**nac (Nascent polypeptide-associated complex protein) in Methanococcus maripaludis [Q6M0I0]**

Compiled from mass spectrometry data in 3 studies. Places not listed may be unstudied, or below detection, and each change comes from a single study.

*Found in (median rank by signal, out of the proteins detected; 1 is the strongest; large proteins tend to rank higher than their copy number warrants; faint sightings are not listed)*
* cultured cells: rank 210 of 730 (3 studies, 160 to 300)
* cultured cells (Methanococcus maripaludis with Desulfovibrio vulgaris): rank 440 of 3000 (1 study)

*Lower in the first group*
* HR2 coculture sample 300 vs ancestral coculture — syntrophic coculture of Methanococcus maripaludis and Desulfovibrio vulgaris — 1.7x (n=5)
* HR2 coculture sample 1000 vs ancestral coculture — syntrophic coculture of Methanococcus maripaludis and Desulfovibrio vulgaris — 3.4x (n=5)